FLN1 Fructokinase-like 1, chloroplastic, Arabidopsis thaliana [Q9M394]

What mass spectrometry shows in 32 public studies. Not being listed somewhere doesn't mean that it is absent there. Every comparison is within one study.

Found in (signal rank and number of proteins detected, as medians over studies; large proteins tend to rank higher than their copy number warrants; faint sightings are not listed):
• shoot — no. 1600 of 5200 (4 studies, 1500 to 2300)
• rosette — no. 1600 of 4600 (2 studies, 1400 to 1900)
• seedling — no. 1700 of 4700 (13 studies, middle half 1500 to 2300)
• leaf — no. 2100 of 3200 (3 studies, 1900 to 2400)
• whole plant — no. 2700 of 4800 (4 studies, 1800 to 5700)
• seed — no. 5000 of 7800 (1 study)

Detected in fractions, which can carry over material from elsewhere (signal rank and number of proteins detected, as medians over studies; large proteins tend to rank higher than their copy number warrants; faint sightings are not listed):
• shoot, thylakoids — no. 440 of 2600 (1 study)
• inflorescence, nuclei-enriched extract — no. 740 of 3200 (1 study)

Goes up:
• imbibed (48 h) vs after-ripened seeds, monosomal fraction [seeds of Arabidopsis thaliana accession Col-0]: 4.3-fold (n=3)
• imbibed (48 h) vs freshly harvested seeds, polysomal fraction [seeds of Arabidopsis thaliana accession Col-0]: 11-fold (n=3)
• clpc1 mutant vs wild type [seedlings of Arabidopsis thaliana Col-0]: 1.7-fold (n=3)
• 24 h white light vs 0 h (etiolated) [whole seedlings of Arabidopsis thaliana Col-0 grown 3 days in the dark]: 3.6-fold (n=3)
• 48 h white light vs 0 h (etiolated) [whole seedlings of Arabidopsis thaliana Col-0 grown 3 days in the dark]: 3.7-fold (n=3)
• 72 h white light vs 0 h (etiolated) [whole seedlings of Arabidopsis thaliana Col-0 grown 3 days in the dark]: 3.3-fold (n=3)
• 96 h white light vs 0 h (etiolated) [whole seedlings of Arabidopsis thaliana Col-0 grown 3 days in the dark]: 2.8-fold (n=3)

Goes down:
• Cvi-0 vs Col-0, imbibed seeds, monosomal fraction [seeds of Arabidopsis thaliana accession Cvi-0 vs seeds of Arabidopsis thaliana accession Col-0]: 8.5-fold (n=3)
• Cvi-0 vs Col-0, imbibed seeds, polysomal fraction [seeds of Arabidopsis thaliana accession Cvi-0 vs seeds of Arabidopsis thaliana accession Col-0]: 4.8-fold (n=3)
• nitrogen starvation vs control with nitrogen [Arabidopsis thaliana Col-0 plants]: 6.9-fold (n=4)
• carbon starvation vs control with carbon, in atg5 knockout [Arabidopsis thaliana plants]: 6.3-fold (n=4)
• nitrogen starvation vs control with nitrogen, in atg5 knockout [Arabidopsis thaliana plants]: 3.4-fold (n=4)
• carbon starvation vs control with carbon, in atg7 knockout [Arabidopsis thaliana plants]: 4-fold (n=4); this study has 2 more such comparisons

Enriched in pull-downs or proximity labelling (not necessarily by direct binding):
• YFP-RH3 pull-down vs untransformed control, Pst DC3000 hrcC- inoculated [anti-GFP pull-downs from leaves of adult Arabidopsis thaliana plants inoculated with Pseudomonas syringae pv. tomato DC3000 hrcC-]: 5.8-fold (n=3)
• YFP-RH3 pull-down vs untransformed control, Pst DC3000 (HopZ1a) inoculated [anti-GFP pull-downs from leaves of adult Arabidopsis thaliana plants inoculated with Pseudomonas syringae pv. tomato DC3000 (HopZ1a)]: 5-fold (n=3)
• ERC1-TurboID pull-down vs TurboID alone [streptavidin pull-downs of biotinylated proteins from Arabidopsis thaliana seedlings expressing TurboID]: quantified only in ERC1-TurboID (n=3)